Title: Effect of added nitrate on Veillonella parvula spent medium during growth on lactate

Veillonella parvula strain SKV38, carrying an insertion in the xdh (xanthine dehydrogenase) gene, was grown anaerobically on lactate in yeast extract and casein digest broth, with or without 40 mM nitrate as an electron acceptor. Culture supernatants were taken in mid-exponential phase and analysed by hydrophilic-interaction LC-MS. The supernatant reflects both the starting medium and bacterial uptake or release.

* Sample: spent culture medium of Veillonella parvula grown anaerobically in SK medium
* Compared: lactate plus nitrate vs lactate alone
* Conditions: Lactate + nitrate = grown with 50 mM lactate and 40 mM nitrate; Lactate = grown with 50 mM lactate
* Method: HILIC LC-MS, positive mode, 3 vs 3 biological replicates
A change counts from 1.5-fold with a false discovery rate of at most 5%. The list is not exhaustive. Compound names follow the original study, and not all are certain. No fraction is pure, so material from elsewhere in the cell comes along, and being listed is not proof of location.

Of 143 compounds compared, 2 were higher and 2 lower in “Lactate + nitrate” than in “Lactate”.

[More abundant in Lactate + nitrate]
Molecule	Fold	Same direction in
Oleoyl ethanolamide	10x	3/3
Urocanic acid	1.9x	3/3

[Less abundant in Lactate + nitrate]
Metabolite	Fold	Same direction in
Threonine	3.3x	3/3
Tyr-Pro	2.4x	3/3

Few compounds differ. Threonine is depleted more in cultures given nitrate, consistent with greater consumption.